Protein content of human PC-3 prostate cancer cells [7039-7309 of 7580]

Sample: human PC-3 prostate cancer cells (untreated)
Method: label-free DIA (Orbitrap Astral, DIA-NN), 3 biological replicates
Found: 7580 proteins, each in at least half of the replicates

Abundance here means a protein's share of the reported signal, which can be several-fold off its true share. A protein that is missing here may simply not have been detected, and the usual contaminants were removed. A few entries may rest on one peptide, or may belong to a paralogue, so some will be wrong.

DNA (cytosine-5)-methyltransferase 3A (DNMT3A): 5.5 ppm; Transgelin-3 (TAGLN3): 5.5 ppm; Disabled homolog 2-interacting protein (DAB2IP): 5.5 ppm; Serine/threonine-protein kinase VRK2 (VRK2): 5.5 ppm; RABL2A protein (RABL2A): 5.5 ppm; Ataxin-1-like (ATXN1L): 5.5 ppm; Prolyl 3-hydroxylase 2 (P3H2): 5.4 ppm; MIF4G domain-containing protein (MIF4GD): 5.4 ppm; Rho guanine nucleotide exchange factor TIAM1 (TIAM1): 5.4 ppm; F-BAR domain only protein 1 (FCHO1): 5.4 ppm, found in 2 of 3; T-complex protein 1 subunit theta (CCT8): 5.4 ppm, found in 2 of 3; Structural maintenance of chromosomes protein 6 (SMC6): 5.4 ppm; GATA zinc finger domain-containing protein 1 (GATAD1): 5.4 ppm; C-Maf-inducing protein (CMIP): 5.4 ppm; Serine/threonine-protein kinase B-raf (BRAF): 5.4 ppm, found in 2 of 3; Proton-coupled amino acid transporter 1 (SLC36A1): 5.4 ppm; NAD kinase (NADK): 5.4 ppm, found in 2 of 3; Kelch repeat and BTB domain-containing protein 4 (KBTBD4): 5.4 ppm; Intraflagellar transport protein 122 homolog (IFT122): 5.4 ppm; Periphilin 1 (PPHLN1): 5.4 ppm; Cytoplasmic dynein 2 intermediate chain 1 (DYNC2I1): 5.4 ppm; RecQ-like DNA helicase BLM (BLM): 5.4 ppm; ADP-ribosylation factor-like protein 13B (ARL13B): 5.4 ppm; E3 ubiquitin-protein ligase RNF138 (RNF138): 5.4 ppm; Ski-like protein (SKIL): 5.3 ppm; Run domain Beclin-1-interacting and cysteine-rich domain-containing protein (RUBCN): 5.3 ppm.
Cyclin-D-binding Myb-like transcription factor 1 (DMTF1): 5.3 ppm; Pentatricopeptide repeat-containing protein 2, mitochondrial (PTCD2): 5.3 ppm; DNA-binding protein SATB1 (SATB1/SATB2): 5.3 ppm; Adenosine 3'-phospho 5'-phosphosulfate transporter 2 (SLC35B3): 5.3 ppm, found in 2 of 3; Zinc finger E-box-binding homeobox 1 (ZEB1): 5.3 ppm; Cytochrome c oxidase subunit 2 (COX2): 5.3 ppm; TATA box-binding protein-associated factor RNA polymerase I subunit C (TAF1C): 5.3 ppm; Protein phosphatase 1 regulatory subunit 15B (PPP1R15B): 5.3 ppm; E3 ubiquitin-protein ligase TTC3 (TTC3): 5.3 ppm; SMARCA1 protein (SMARCA1): 5.3 ppm; Tetratricopeptide repeat protein 8 (TTC8): 5.3 ppm; Glycylpeptide N-tetradecanoyltransferase 2 (NMT2): 5.3 ppm; UV-stimulated scaffold protein A (UVSSA): 5.3 ppm; Inhibitor of growth protein 4 (ING4): 5.3 ppm; Tetratricopeptide repeat protein 7B (TTC7B): 5.3 ppm; 2-Hydroxyacid oxidase 2 (HAO2/HAO1): 5.3 ppm; Citramalyl-CoA lyase, mitochondrial (CLYBL): 5.3 ppm; EEIG family member 2 (EEIG2): 5.3 ppm; Protein shisa-3 homolog (SHISA3): 5.2 ppm; E3 ubiquitin-protein ligase MARCHF7 (MARCHF7): 5.2 ppm; Transmembrane ascorbate-dependent reductase CYB561 (CYB561): 5.2 ppm; Uridine diphosphate glucose pyrophosphatase NUDT14 (NUDT14): 5.2 ppm, found in 2 of 3; Myeloid leukemia factor 1 (MLF1): 5.2 ppm; Macrophage colony-stimulating factor 1 receptor (CSF1R/KIT): 5.2 ppm; Dehydrogenase/reductase SDR family member 9 (DHRS9): 5.2 ppm, found in 2 of 3; POU domain, class 3, transcription factor 2 (POU3F2): 5.2 ppm.
Tenascin-X (TNXB): 5.2 ppm; Transcription factor Sp8 (SP8): 5.2 ppm; Histone-lysine N-methyltransferase ASH1L (ASH1L): 5.1 ppm; Zinc finger and BTB domain-containing protein 1 (ZBTB1): 5.1 ppm; Selenoprotein M (SELENOM): 5.1 ppm; Zinc finger CCHC domain-containing protein 10 (ZCCHC10): 5.1 ppm; Casein kinase I isoform gamma-1 (CSNK1G1): 5.1 ppm; DmX-like protein 2 (DMXL2): 5.1 ppm; F-box/WD repeat-containing protein 2 (FBXW2): 5.1 ppm, found in 2 of 3; Speckle-type POZ protein (SPOP): 5.1 ppm; Transcription factor IIIB 90 kDa subunit (BRF1): 5.1 ppm; Lysine-specific demethylase 4E (KDM4E/KDM4D/KDM4F): 5.1 ppm; Zinc finger protein 746 (ZNF746/ZNF783/ZNF767P): 5.1 ppm; DnaJ homolog subfamily C member 30, mitochondrial (DNAJC30): 5.1 ppm; C-Jun-amino-terminal kinase-interacting protein 3 (MAPK8IP3): 5.1 ppm, found in 2 of 3; Ral guanine nucleotide dissociation stimulator-like 2 (RGL2): 5.1 ppm; Cyclin-L1 (CCNL1): 5.1 ppm; tRNA-uridine aminocarboxypropyltransferase 1 (DTWD1): 5.1 ppm; Meckelin (TMEM67): 5.1 ppm; Glutamine and serine rich 1 (QSER1): 5.1 ppm; Telomerase protein component 1 (TEP1): 5.1 ppm, found in 2 of 3; Zinc finger protein Rlf (RLF): 5.1 ppm; RCC1 domain-containing protein 1 (RCCD1): 5.1 ppm; Secretion-regulating guanine nucleotide exchange factor (SERGEF): 5.1 ppm; 2-oxoglutarate and iron-dependent oxygenase JMJD4 (JMJD4): 5.1 ppm; Zinc finger MIZ domain-containing protein 2 (ZMIZ2): 5 ppm.
Choline/ethanolamine transporter FLVCR2 (FLVCR2): 5 ppm; TIR domain-containing adapter molecule 1 (TICAM1): 5 ppm; E3 ubiquitin-protein ligase TRIM37 (TRIM37): 5 ppm; HLA class I histocompatibility antigen, B alpha chain (HLA-B): 5 ppm, found in 2 of 3; Zinc finger protein 561 (ZNF561): 5 ppm; Protein FAM13A (FAM13A): 5 ppm; Neuropeptide W (NPW): 5 ppm; Zinc finger protein ZFPM2 (ZFPM2): 5 ppm; Carboxyl-terminal PDZ ligand of neuronal nitric oxide synthase protein (NOS1AP): 5 ppm; Zinc-alpha-2-glycoprotein (AZGP1): 5 ppm; Zinc finger protein 618 (ZNF618): 5 ppm; Serine/threonine-protein kinase LMTK2 (LMTK2): 5 ppm; Zinc finger protein 654 (ZNF654): 5 ppm; Transcription factor Sp2 (SP2): 5 ppm; Solute carrier family 38 member 10 (SLC38A10): 5 ppm; Cytosolic carboxypeptidase 1 (AGTPBP1): 5 ppm; Transcription factor 7-like 2 (TCF7L2): 5 ppm; Phosphomannomutase 1 (PMM1): 5 ppm; DNA dC->dU-editing enzyme APOBEC-3B (APOBEC3B): 5 ppm; Glutathione S-transferase theta-2B (GSTT2B/GSTT2): 4.9 ppm; Puratrophin-1 (PLEKHG4): 4.9 ppm; Sugar phosphate exchanger 3 (SLC37A3): 4.9 ppm; Protein GPR108 (GPR108): 4.9 ppm; Cytoplasmic dynein 2 light intermediate chain 1 (DYNC2LI1): 4.9 ppm; Argininosuccinate lyase (ASL): 4.9 ppm; Zinc finger protein 639 (ZNF639): 4.9 ppm.
Sentrin-specific protease 2 (SENP2): 4.9 ppm; Proline-rich protein 14 (PRR14): 4.9 ppm; E3 ubiquitin-protein ligase RNF34 (RNF34): 4.8 ppm, found in 2 of 3; Amyloid protein-binding protein 2 (APPBP2): 4.8 ppm; Neurobeachin (NBEA): 4.8 ppm; Bromodomain-containing protein 9 (BRD9): 4.8 ppm, found in 2 of 3; Myocardin-related transcription factor A (MRTFA): 4.8 ppm; Zinc finger protein 581 (ZNF581): 4.8 ppm; DNA replication factor Cdt1 (CDT1): 4.8 ppm; Protein LTO1 homolog (LTO1): 4.8 ppm; E3 ubiquitin-protein ligase MARCHF6 (MARCHF6): 4.8 ppm, found in 2 of 3; Intraflagellar transport protein 46 homolog (IFT46): 4.8 ppm; 1-phosphatidylinositol 4,5-bisphosphate phosphodiesterase gamma-2 (PLCG2): 4.8 ppm, found in 2 of 3; Calpain-15 (CAPN15): 4.8 ppm; Zinc finger protein 827 (ZNF827): 4.8 ppm; Tumor necrosis factor receptor superfamily member 1A (TNFRSF1A): 4.7 ppm; Transmembrane protein 208 (TMEM208): 4.7 ppm, found in 2 of 3; Protein archease (ZBTB8OS): 4.7 ppm; Cyclin-D1-binding protein 1 (CCNDBP1): 4.7 ppm; MICAL-like protein 2 (MICALL2): 4.7 ppm; TNF receptor-associated factor 5 (TRAF5): 4.7 ppm; Tensin-4 (TNS4): 4.7 ppm; Zinc finger protein 691 (ZNF691): 4.7 ppm, found in 2 of 3; Zinc finger and BTB domain-containing protein 40 (ZBTB40): 4.7 ppm; Chromatin-remodeling ATPase INO80 (INO80): 4.7 ppm; G2/mitotic-specific cyclin-B2 (CCNB2): 4.7 ppm, found in 2 of 3.
Multivesicular body subunit 12B (MVB12B): 4.7 ppm; Zinc finger protein 652 (ZNF652): 4.7 ppm; M-phase inducer phosphatase 3 (CDC25C): 4.6 ppm; Cytochrome c oxidase assembly protein COX11, mitochondrial (COX11): 4.6 ppm, found in 2 of 3; Xylosyltransferase 2 (XYLT2): 4.6 ppm; GRB2-associated and regulator of MAPK protein 1 (GAREM1): 4.6 ppm, found in 2 of 3; Mitoferrin-2 (SLC25A28): 4.6 ppm; Membrane-bound glycerophospholipid O-acyltransferase 2 (MBOAT2): 4.6 ppm; Zinc finger protein 865 (ZNF865): 4.6 ppm; Centrobin (CNTROB): 4.6 ppm; Leucine zipper putative tumor suppressor 2 (LZTS2): 4.6 ppm; Protein kinase C eta type (PRKCH): 4.6 ppm; MAP kinase-activating death domain protein (MADD): 4.6 ppm; Cell division cycle-associated protein 4 (CDCA4): 4.6 ppm; Inhibitor of growth protein 3 (ING3): 4.6 ppm; E3 ubiquitin-protein ligase MIB2 (MIB2): 4.6 ppm; Cadherin-11 (CDH11): 4.5 ppm, found in 2 of 3; Zinc finger homeobox protein 3 (ZFHX3/ZFHX4): 4.5 ppm; Zinc finger protein 275 (ZNF275): 4.5 ppm; Proto-oncogene c-Rel (REL): 4.5 ppm; Protein FAM193A (FAM193A): 4.5 ppm, found in 2 of 3; AarF domain-containing protein kinase 1 (ADCK1): 4.5 ppm; Tectonic-3 (TCTN3): 4.5 ppm; ATPase PAAT (PAAT): 4.5 ppm; Transcription factor IIIB 50 kDa subunit (BRF2): 4.5 ppm; Septin-7 (DKFZp686F17268): 4.5 ppm.
Zinc finger HIT domain-containing protein 1 (ZNHIT1): 4.5 ppm; High affinity cGMP-specific 3',5'-cyclic phosphodiesterase 9A (PDE9A): 4.5 ppm; Zinc finger protein 773 (ZNF773): 4.5 ppm; Proline/serine-rich coiled-coil protein 1 (PSRC1): 4.4 ppm; G-protein coupled receptor-associated protein LMBRD2 (LMBRD2): 4.4 ppm; G patch domain-containing protein 1 (GPATCH1): 4.4 ppm; Serine protease HTRA1 (HTRA1): 4.4 ppm; KAT8 regulatory NSL complex subunit 3 (KANSL3): 4.4 ppm; Methionine aminopeptidase 1D, mitochondrial (METAP1D): 4.4 ppm; Zinc finger and SCAN domain-containing protein 26 (ZSCAN26): 4.4 ppm, found in 2 of 3; Ran-binding protein 6 (RANBP6): 4.4 ppm; Threonine aspartase 1 (TASP1): 4.4 ppm, found in 2 of 3; Deoxyguanosine kinase, mitochondrial (DGUOK): 4.4 ppm, found in 2 of 3; Poly(rC)-binding protein 4 (PCBP4): 4.4 ppm; Nuclear receptor corepressor 1 (NCOR1): 4.4 ppm, found in 2 of 3; Epidermal growth factor receptor substrate 15 (EPS15): 4.3 ppm; Bromodomain adjacent to zinc finger domain protein 2B (BAZ2B): 4.3 ppm; Calpain-5 (CAPN5): 4.3 ppm, found in 2 of 3; Zinc finger protein 430 (ZNF430): 4.3 ppm; Disks large homolog 1 (DLG1): 4.3 ppm; snRNA-activating protein complex subunit 5 (SNAPC5): 4.3 ppm; Histone demethylase UTY (UTY/KDM6A): 4.3 ppm; Nectin-3 (NECTIN3): 4.3 ppm, found in 2 of 3; Zinc finger protein 791 (ZNF791): 4.3 ppm; Transcription factor AP-4 (TFAP4): 4.3 ppm; MyoD family inhibitor domain-containing protein (MDFIC): 4.3 ppm.
Protein C1orf43 (C1orf43): 4.3 ppm, found in 2 of 3; Myelin protein zero-like protein 2 (MPZL2): 4.3 ppm; Microtubule-associated tumor suppressor 1 (MTUS1): 4.3 ppm; Fibulin-1 (FBLN1): 4.3 ppm; Thioredoxin domain-containing protein 16 (TXNDC16): 4.3 ppm; RNA-binding protein 26 (RBM26): 4.3 ppm; Uncharacterized protein C15orf39 (C15orf39): 4.3 ppm; Cell division cycle 7-related protein kinase (CDC7): 4.3 ppm; Pyroglutamyl-peptidase 1 (PGPEP1): 4.3 ppm; Protocadherin alpha-7 (PCDHA7/PCDHA12/PCDHA8/…): 4.2 ppm; E3 ubiquitin-protein ligase NRDP1 (RNF41): 4.2 ppm; Class E basic helix-loop-helix protein 40 (BHLHE40): 4.2 ppm; Breast cancer metastasis-suppressor 1 (BRMS1): 4.2 ppm; Protein ABHD15 (ABHD15): 4.2 ppm; Protein FAM193B (FAM193B): 4.2 ppm; non-specific serine/threonine protein kinase (STK39): 4.2 ppm; Coiled-coil domain-containing protein 181 (CCDC181): 4.2 ppm, found in 2 of 3; Phospholipid-transporting ATPase IF (ATP11B): 4.2 ppm; AMMECR1-like protein (AMMECR1L): 4.2 ppm; 5'-AMP-activated protein kinase subunit gamma-2 (PRKAG2): 4.2 ppm, found in 2 of 3; Chromodomain-helicase-DNA-binding protein 6 (CHD6): 4.2 ppm; Low density lipoprotein receptor adapter protein 1 (LDLRAP1): 4.2 ppm, found in 2 of 3; ATP-binding cassette sub-family A member 2 (ABCA2): 4.1 ppm; Adenylate kinase isoenzyme 5 (AK5): 4.1 ppm; DNA helicase B (HELB): 4.1 ppm; FERM domain-containing protein 6 (FRMD6): 4.1 ppm.
Protein CBFA2T1 (RUNX1T1): 4.1 ppm; Zinc finger protein 93 (ZNF93/ZNF92/ZNF714/…): 4.1 ppm; Leucine-rich PPR motif-containing protein, mitochondrial (LRPPRC): 4.1 ppm; Ankyrin repeat and SOCS box protein 8 (ASB8): 4.1 ppm, found in 2 of 3; Alpha-1,3-mannosyl-glycoprotein 4-beta-N-acetylglucosaminyltransferase B (MGAT4B): 4.1 ppm; Zinc finger protein 276 (ZNF276): 4.1 ppm; Tumor protein p53-inducible protein 11 (TP53I11): 4.1 ppm; Glycerophosphocholine phosphodiesterase GPCPD1 (GPCPD1): 4 ppm, found in 2 of 3; Protein phosphatase 1 regulatory subunit 16A (PPP1R16A): 4 ppm; Ankyrin repeat and SOCS box protein 3 (ASB3): 4 ppm; TRAF3-interacting protein 1 (TRAF3IP1): 4 ppm; RalA-binding protein 1 (RALBP1): 4 ppm; General transcription factor 3C polypeptide 6 (GTF3C6): 4 ppm; Activating molecule in BECN1-regulated autophagy protein 1 (AMBRA1): 4 ppm; RNA-binding protein 20 (RBM20): 4 ppm; SCRIB overlapping open reading frame protein (SCRIB): 4 ppm; Peroxiredoxin-like 2C (PRXL2C): 4 ppm; Coiled-coil domain-containing protein 32 (CCDC32): 4 ppm; Breast cancer type 1 susceptibility protein (BRCA1): 3.9 ppm; Ataxin-7-like protein 3 (ATXN7L3): 3.9 ppm; Nuclear protein localization protein 4 homolog (NPLOC4): 3.9 ppm; Unconventional myosin-VIIb (MYO7B): 3.9 ppm, found in 2 of 3; Collagenase 3 (MMP13): 3.9 ppm; WD repeat-containing protein 35 (WDR35): 3.9 ppm; Very low-density lipoprotein receptor (VLDLR): 3.9 ppm, found in 2 of 3; Protein sprouty homolog 1 (SPRY1): 3.9 ppm.
GDP-D-glucose phosphorylase 1 (GDPGP1): 3.9 ppm; Methyl-CpG-binding domain protein 6 (MBD6): 3.9 ppm; Peroxisome assembly protein 26 (PEX26): 3.9 ppm; Zinc finger and SCAN domain-containing protein 5A (ZSCAN5A): 3.9 ppm; Opioid growth factor receptor-like protein 1 (OGFRL1): 3.8 ppm; Bromodomain and WD repeat-containing protein 1 (BRWD1): 3.8 ppm; Zinc finger protein with KRAB and SCAN domains 4 (ZKSCAN4): 3.8 ppm; UPF0538 protein C2orf76 (C2orf76): 3.8 ppm; Tropomodulin-1 (TMOD1): 3.8 ppm; RANBP2-like and GRIP domain-containing protein 5/6 (RGPD5): 3.8 ppm; Chondroitin sulfate synthase 3 (CHSY3): 3.8 ppm; Histone deacetylase 8 (HDAC8): 3.8 ppm, found in 2 of 3; Cytidine deaminase (CDA): 3.8 ppm; PABIR family member 2 (PABIR2): 3.8 ppm, found in 2 of 3; Interferon alpha-inducible protein 27-like protein 2 (IFI27L2): 3.8 ppm, found in 2 of 3; Trafficking protein particle complex subunit 9 (TRAPPC9): 3.8 ppm; Vitamin K-dependent gamma-carboxylase (GGCX): 3.8 ppm; Microprocessor complex subunit DGCR8 (DGCR8): 3.8 ppm; F-box/LRR-repeat protein 15 (FBXL15): 3.7 ppm, found in 2 of 3; IQ calmodulin-binding motif-containing protein 1 (IQCB1): 3.7 ppm; Mitochondrial fission regulator 2 (MTFR2): 3.7 ppm; Nuclear factor interleukin-3-regulated protein (NFIL3): 3.7 ppm; t-SNARE domain-containing protein 1 (TSNARE1): 3.7 ppm; Diphthine methyltransferase (DPH7): 3.7 ppm, found in 2 of 3; Myocyte-specific enhancer factor 2C (MEF2C): 3.7 ppm, found in 2 of 3; SH3 domain-binding protein 4 (SH3BP4): 3.7 ppm, found in 2 of 3.
Peroxisome biogenesis factor 10 (PEX10): 3.7 ppm; WD repeat-containing protein 41 (WDR41): 3.7 ppm, found in 2 of 3; Zinc finger MYM-type protein 2 (ZMYM2): 3.7 ppm; Chromodomain-helicase-DNA-binding protein 9 (CHD9): 3.7 ppm; Poly(rC)-binding protein 3 (PCBP3): 3.7 ppm; Bifunctional heparan sulfate N-deacetylase/N-sulfotransferase 1 (NDST1): 3.7 ppm; Receptor-interacting serine/threonine-protein kinase 4 (RIPK4): 3.7 ppm; Multiple C2 and transmembrane domain-containing protein 1 (MCTP1): 3.7 ppm, found in 2 of 3; Tetratricopeptide repeat, ankyrin repeat and coiled-coil containing 2 (TANC2): 3.7 ppm, found in 2 of 3; Diacylglycerol kinase eta (DGKH): 3.7 ppm; Tetraspanin-4 (TSPAN4): 3.6 ppm, found in 2 of 3.